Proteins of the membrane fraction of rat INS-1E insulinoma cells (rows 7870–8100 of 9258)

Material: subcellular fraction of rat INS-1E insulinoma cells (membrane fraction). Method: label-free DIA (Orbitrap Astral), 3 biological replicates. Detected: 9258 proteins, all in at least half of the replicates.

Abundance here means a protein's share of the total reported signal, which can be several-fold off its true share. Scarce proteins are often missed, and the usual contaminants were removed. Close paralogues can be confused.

rank,gene,protein_name,abundance (ppm),detected_in
7870,Kcnma1,Calcium-activated potassium channel subunit alpha-1,1.4,3/3
7871,Csk,Tyrosine-protein kinase CSK,1.4,3/3
7872,Gstt2,Glutathione S-transferase theta-2,1.4,3/3
7873,Mynn,Myoneurin,1.4,3/3
7874,Zfp282,Zinc finger protein 282,1.4,3/3
7875,Sde2,UBL fusion protein SDE2,1.4,3/3
7876,Tti2,TELO2-interacting protein 2,1.4,3/3
7877,Zfp579,Zinc finger protein 579,1.4,3/3
7878,Pnrc1,Proline-rich nuclear receptor coactivator 1,1.4,3/3
7879,Pias3,E3 SUMO-protein ligase PIAS3,1.4,3/3
7880,Ube2h,Ubiquitin-conjugating enzyme E2 H,1.4,2/3
7881,Arl6ip6,ADP-ribosylation factor-like protein 6-interacting protein 6,1.4,3/3
7882,Pstpip2,Proline-serine-threonine phosphatase-interacting protein 2,1.4,3/3
7883,Fam167a,"Family with sequence similarity 167, member A",1.4,3/3
7884,Plekha2,Pleckstrin homology domain containing A2,1.4,3/3
7885,Chrm3,Muscarinic acetylcholine receptor M3,1.4,3/3
7886,Ublcp1,Ubiquitin-like domain-containing CTD phosphatase 1,1.4,3/3
7887,Gpbp1l2,GC-rich promoter binding protein 1-like 2,1.4,3/3
7888,Rabggtb,Geranylgeranyl transferase type-2 subunit beta,1.4,2/3
7889,Pld2,Phospholipase,1.4,3/3
7890,Fchsd2,F-BAR and double SH3 domains protein 2,1.4,3/3
7891,Kif19,Kinesin-like protein,1.4,3/3
7892,Grtp1,ADP-ribosylhydrolase like 1,1.4,3/3
7893,Tmem179,Transmembrane protein 179,1.4,3/3
7894,Asb6,Ankyrin repeat and SOCS box-containing 6,1.4,3/3
7895,Zfp36l2,mRNA decay activator protein ZFP36,1.4,3/3
7896,Trim14,Trim14 protein,1.4,3/3
7897,Tmco6,Transmembrane and coiled-coil domains 6,1.4,3/3
7898,Kctd15,Potassium channel tetramerization domain containing 15,1.4,3/3
7899,Epha2,Ephrin type-A receptor 2,1.4,3/3
7900,Ski,Ski oncogene,1.4,3/3
7901,C2cd4b,C2 calcium-dependent domain containing 4B,1.4,3/3
7902,Osgep,tRNA N6-adenosine threonylcarbamoyltransferase,1.4,3/3
7903,Tor4a,Torsin-4A,1.4,3/3
7904,Lsm11,U7 snRNA-associated Sm-like protein LSm11,1.4,3/3
7905,Tprn,Taperin,1.4,3/3
7906,Stk32b,Serine/threonine-protein kinase 32B,1.4,3/3
7907,Nudt14,Uridine diphosphate glucose pyrophosphatase NUDT14,1.4,2/3
7908,Cxcl12,Stromal cell-derived factor 1,1.4,3/3
7909,Rad1,Cell cycle checkpoint protein RAD1,1.4,3/3
7910,Pagr1,PAXIP1-associated glutamate-rich protein 1,1.4,3/3
7911,Klf12,KLF transcription factor 12,1.4,3/3
7912,Ssh3,Protein phosphatase Slingshot homolog 3,1.4,2/3
7913,Pnkd,PNKD metallo-beta-lactamase domain containing,1.4,3/3
7914,Zfp688,Zinc finger protein 688,1.4,3/3
7915,Cyp46a1,"Cytochrome P450, family 46, subfamily a, polypeptide 1",1.4,3/3
7916,Ffar3,Free fatty acid receptor 3,1.4,3/3
7917,Arhgap27,Rho GTPase activating protein 27,1.4,3/3
7918,Inhbb,Inhibin beta B chain,1.4,3/3
7919,Crtc2,CREB-regulated transcription coactivator 2,1.4,3/3
7920,Tatdn1,Deoxyribonuclease TATDN1,1.4,3/3
7921,Lgalsl,Galectin,1.4,3/3
7922,Pgm2l1,Phosphoglucomutase 2-like 1,1.4,2/3
7923,Cgnl1,Cingulin-like 1,1.4,3/3
7924,Tbck,TBC1 domain containing kinase,1.4,3/3
7925,Kics2,KICSTOR subunit 2,1.4,3/3
7926,Stom,Stomatin,1.4,3/3
7927,Kbtbd4,Kelch repeat and BTB domain containing 4,1.4,3/3
7928,Cep76,Centrosomal protein of 76 kDa,1.4,3/3
7929,Slc38a9,Neutral amino acid transporter 9,1.4,3/3
7930,Zfp236,Zinc finger protein 236,1.3,3/3
7931,Sirt4,"NAD-dependent protein lipoamidase sirtuin-4, mitochondrial",1.3,3/3
7932,Amer1,APC membrane recruitment protein 1,1.3,3/3
7933,Dyrk1b,dual-specificity kinase,1.3,3/3
7934,Ranbp17,RAN binding protein 17,1.3,3/3
7935,Med21,Mediator of RNA polymerase II transcription subunit 21,1.3,3/3
7936,Amigo1,Amphoterin-induced protein 1,1.3,3/3
7937,Clec2l,C-type lectin domain family 2 member L,1.3,3/3
7938,Ap4s1,AP complex subunit sigma,1.3,3/3
7939,Cdr2,Cerebellar degeneration-related 2,1.3,3/3
7940,Tulp4,Tubby-related protein 4,1.3,3/3
7941,LOC134482856,U2AF homology motif kinase 1l1,1.3,3/3
7942,Zfp719,Zinc finger protein 719,1.3,3/3
7943,Armcx6,Protein ARMCX6,1.3,3/3
7944,Tec,Tyrosine-protein kinase,1.3,3/3
7945,Crtc1,CREB-regulated transcription coactivator 1,1.3,3/3
7946,Hpca,Neuron-specific calcium-binding protein hippocalcin,1.3,3/3
7947,Ttk,Ttk protein kinase,1.3,3/3
7948,Psmb10,Proteasome subunit beta type-10,1.3,3/3
7949,4933427D14Rikl,RIKEN cDNA 4933427D14 gene like,1.3,3/3
7950,Chfr,E3 ubiquitin-protein ligase CHFR,1.3,3/3
7951,Pex11g,Peroxisomal biogenesis factor 11 gamma,1.3,3/3
7952,Zfp12,Zinc finger protein 12,1.3,3/3
7953,Insig2,Insulin-induced gene 2 protein,1.3,2/3
7954,Fancb,FA complementation group B,1.3,3/3
7955,Hapln3,Hyaluronan and proteoglycan link protein 3,1.3,3/3
7956,Myrip,Rab effector MyRIP,1.3,3/3
7957,Cenpc,Centromere protein C,1.3,2/3
7958,Tm2d2,TM2 domain-containing protein 2,1.3,3/3
7959,Junb,Transcription factor JunB,1.3,3/3
7960,Bpifa2f,"BPI fold containing family A, member 2F",1.3,3/3
7961,Evpl,Envoplakin,1.3,3/3
7962,Nfat5,Nuclear factor of activated T-cells 5,1.3,3/3
7963,Net1,Neuroepithelial cell transforming 1,1.3,3/3
7964,Tmem39a,Transmembrane protein 39A,1.3,3/3
7965,Sowahc,Sosondowah ankyrin repeat domain family member C,1.3,3/3
7966,Zmat1,"Zinc finger, matrin-type 1",1.3,2/3
7967,Ikbkg,NF-kappa-B essential modulator,1.3,3/3
7968,Slc10a3,"Solute carrier family 10, member 3",1.3,3/3
7969,Tmem18,Transmembrane protein 18,1.3,3/3
7970,Rad54b,RAD54 homolog B,1.3,3/3
7971,Zrsr2,"Zinc finger (CCCH type), RNA binding motif and serine/arginine rich 2",1.3,3/3
7972,Znf467,Zinc finger protein 467,1.3,3/3
7973,Dclre1a,DNA cross-link repair 1A protein,1.3,3/3
7974,Zfp704,Zinc finger protein 704,1.3,3/3
7975,B3gntl1,Queuosine-tRNA galactosyltransferase,1.3,3/3
7976,Mrtfb,Myocardin related transcription factor B,1.3,3/3
7977,Slc38a5,Sodium-coupled neutral amino acid transporter 5,1.3,3/3
7978,Ipo13,Importin-13,1.3,3/3
7979,Rnft2,"Ring finger protein, transmembrane 2",1.3,3/3
7980,Dennd1b,DENN domain containing 1B,1.3,3/3
7981,Cibar1,CBY1 interacting BAR domain containing 1,1.3,3/3
7982,Ctdspl,protein-serine/threonine phosphatase,1.3,3/3
7983,Grb14,Growth factor receptor bound protein 14,1.3,3/3
7984,Taf4b,TATA-box binding protein associated factor 4b,1.3,3/3
7985,Mastl,Serine/threonine-protein kinase greatwall,1.3,3/3
7986,Dync2i1,Dynein 2 intermediate chain 1,1.3,3/3
7987,Snrk,SNF-related serine/threonine-protein kinase,1.3,3/3
7988,Crybb3,Beta-crystallin B3,1.3,2/3
7989,Stx1b,Syntaxin-1B,1.3,3/3
7990,Zfp748,Zinc finger protein 748,1.3,3/3
7991,Shisa6,Shisa family member 6,1.3,3/3
7992,Ceacam1,Cell adhesion molecule CEACAM1,1.3,3/3
7993,Uap1l1,UDP-N-acetylhexosamine pyrophosphorylase-like protein 1,1.3,2/3
7994,Cby1,Protein chibby homolog 1,1.3,3/3
7995,Etfrf1,Electron transfer flavoprotein regulatory factor 1,1.3,3/3
7996,Ptma,Prothymosin alpha,1.3,3/3
7997,Kcnb1,Potassium voltage-gated channel subfamily B member 1,1.3,3/3
7998,Egfl7,Epidermal growth factor-like protein 7,1.3,3/3
7999,Rpl7a,Large ribosomal subunit protein eL8,1.2,2/3
8000,Nkiras1,NFKB inhibitor interacting Ras-like 1,1.2,3/3
8001,Haus5,"HAUS augmin-like complex, subunit 5",1.2,3/3
8002,Oprm1,Mu-type opioid receptor,1.2,2/3
8003,Pik3r2,Phosphatidylinositol 3-kinase regulatory subunit beta,1.2,3/3
8004,Dync2i2,Cytoplasmic dynein 2 intermediate chain 2,1.2,3/3
8005,Ptn,Pleiotrophin,1.2,3/3
8006,Dmtf1,Cyclin-D-binding Myb-like transcription factor 1,1.2,2/3
8007,Pwwp2b,PWWP domain containing 2B,1.2,3/3
8008,Cacna2d2,Voltage-dependent calcium channel subunit alpha-2/delta-2,1.2,2/3
8009,Gpr137b,G protein-coupled receptor 137B,1.2,3/3
8010,Zfp68,Zinc finger protein 68,1.2,3/3
8011,Msto1,Protein misato homolog 1,1.2,3/3
8012,Kcna2,Potassium voltage-gated channel subfamily A member 2,1.2,3/3
8013,Rnf10,E3 ubiquitin-protein ligase RNF10,1.2,3/3
8014,Ccdc9b,Coiled-coil domain containing 9B,1.2,3/3
8015,Emx1,Empty spiracles homeobox 1,1.2,2/3
8016,Slc35d2,Solute carrier family 35 member D2,1.2,3/3
8017,Cep57l1,Centrosomal protein CEP57L1,1.2,2/3
8018,Fam83f,"Family with sequence similarity 83, member F",1.2,3/3
8019,Ube2j2,Ubiquitin-conjugating enzyme E2 J2,1.2,3/3
8020,Cep164,Centrosomal protein 164,1.2,3/3
8021,Q7TPL1,Ac1-163,1.2,3/3
8022,Ldhb,L-lactate dehydrogenase B chain,1.2,3/3
8023,Irgq,Immunity-related GTPase Q,1.2,3/3
8024,Saal1,Serum amyloid A-like 1,1.2,3/3
8025,Dcbld1,"Discoidin, CUB and LCCL domain containing 1",1.2,3/3
8026,Zfp780b,Zinc finger protein 780B,1.2,2/3
8027,Zc3h10,Zinc finger CCCH type containing 10,1.2,3/3
8028,Abhd5,1-acylglycerol-3-phosphate O-acyltransferase ABHD5,1.2,3/3
8029,Vav3,Vav guanine nucleotide exchange factor 3,1.2,3/3
8030,Chrd,Chordin,1.2,3/3
8031,Il13ra1,Interleukin 13 receptor subunit alpha 1,1.2,3/3
8032,Dvl2,Dishevelled segment polarity protein 2,1.2,3/3
8033,Klc3,Kinesin light chain 3,1.2,3/3
8034,Haus4,"HAUS augmin-like complex, subunit 4",1.2,3/3
8035,Rel,"REL proto-oncogene, NF-kB subunit",1.2,2/3
8036,Arhgef2,Rho guanine nucleotide exchange factor 2,1.2,3/3
8037,Syt3,Synaptotagmin-3,1.2,3/3
8038,Rab31,Ras-related protein Rab-31,1.2,3/3
8039,Bco2,"Carotenoid-cleaving dioxygenase, mitochondrial",1.2,3/3
8040,Bmp2,Bone morphogenetic protein 2,1.2,3/3
8041,Kif21b,Kinesin-like protein KIF21B,1.2,3/3
8042,Plppr5,Phospholipid phosphatase-related protein type 5,1.2,3/3
8043,Traf3ip1,TRAF3-interacting protein 1,1.2,3/3
8044,Eml5,EMAP like 5,1.2,3/3
8045,Zbtb22,Zinc finger and BTB domain-containing protein 22,1.2,3/3
8046,Rgs9,Regulator of G-protein signaling 9,1.2,3/3
8047,Casz1,Castor zinc finger 1,1.2,3/3
8048,Dsel,Dermatan sulfate epimerase-like,1.2,3/3
8049,Nuf2,Kinetochore protein Nuf2,1.2,3/3
8050,Kmt2e,Lysine methyltransferase 2E,1.2,3/3
8051,Slc35f5,Solute carrier family 35 member F5,1.2,3/3
8052,ENSRNOG00000062438,Importin N-terminal domain-containing protein,1.2,2/3
8053,Fpgt,Fucose-1-phosphate guanylyltransferase,1.2,2/3
8054,Vps9d1,VPS9 domain containing 1,1.2,3/3
8055,Nek4,non-specific serine/threonine protein kinase,1.2,3/3
8056,Sox13,SRY-box transcription factor 13,1.2,3/3
8057,Jrk,Jrk helix-turn-helix protein,1.2,3/3
8058,Sft2d2,Vesicle transport protein SFT2B,1.2,3/3
8059,Fbxo42,F-box protein 42,1.2,3/3
8060,Fnip1,Folliculin interacting protein 1,1.2,3/3
8061,Gipc3,"GIPC PDZ domain containing family, member 3",1.2,3/3
8062,Nova1,NOVA alternative splicing regulator 1,1.2,3/3
8063,Lsm1,U6 snRNA-associated Sm-like protein LSm1,1.2,3/3
8064,Slc35g1,"Solute carrier family 35, member G1",1.2,3/3
8065,Kctd13,PDIP1,1.2,3/3
8066,Rsl1,Regulator of sex limited protein 1,1.2,3/3
8067,Rtl6,Retrotransposon Gag like 6,1.2,2/3
8068,Hspg2,Basement membrane-specific heparan sulfate proteoglycan core protein,1.2,3/3
8069,Rcn3,Reticulocalbin-3,1.2,3/3
8070,Mettl4,"Methyltransferase 4, N6-adenosine",1.2,3/3
8071,Dlgap5,DLG associated protein 5,1.2,3/3
8072,Mgmt,Methylated-DNA--protein-cysteine methyltransferase,1.1,3/3
8073,Uros,Uroporphyrinogen III synthase,1.1,2/3
8074,Hexd,Hexosaminidase D,1.1,3/3
8075,ENSRNOG00000070264,MIER family member 2,1.1,3/3
8076,C15h14orf93,Similar to human chromosome 14 open reading frame 93,1.1,3/3
8077,Colgalt2,Collagen beta(1-O)galactosyltransferase 2,1.1,3/3
8078,Celsr3,Cadherin EGF LAG seven-pass G-type receptor 3,1.1,3/3
8079,Wdr53,WD repeat domain 53,1.1,3/3
8080,Nagk,N-acetyl-D-glucosamine kinase,1.1,2/3
8081,Brd1,Bromodomain containing 1,1.1,2/3
8082,Haus6,HAUS augmin like complex subunit 6,1.1,3/3
8083,Ubac1,Ubiquitin-associated domain-containing protein 1,1.1,2/3
8084,Pik3ap1,Phosphoinositide-3-kinase adaptor protein 1,1.1,3/3
8085,Zfp511,Zinc finger protein 511,1.1,3/3
8086,Zdhhc12,Palmitoyltransferase ZDHHC12,1.1,3/3
8087,Elmod3,ELMO domain containing 3,1.1,3/3
8088,Prr5,Proline-rich protein 5,1.1,3/3
8089,Tab2,TGF-beta-activated kinase 1 and MAP3K7-binding protein 2,1.1,3/3
8090,Pitpnc1,"Phosphatidylinositol transfer protein, cytoplasmic 1",1.1,2/3
8091,Hunk,Hormonally up-regulated neu tumor-associated kinase,1.1,3/3
8092,Pde7a,Phosphodiesterase,1.1,3/3
8093,Sash1,SAM and SH3 domain containing 1,1.1,3/3
8094,Snapc1,"Small nuclear RNA activating complex, polypeptide 1",1.1,3/3
8095,Rab11fip4,Rab11 family-interacting protein 4,1.1,3/3
8096,Ttc39c,Tetratricopeptide repeat domain 39C,1.1,3/3
8097,Usp40,Ubiquitin carboxyl-terminal hydrolase 40,1.1,3/3
8098,Snupn,Snurportin-1,1.1,2/3
8099,Nhsl2,NHS-like protein 2,1.1,3/3
8100,Midn,Midnolin,1.1,2/3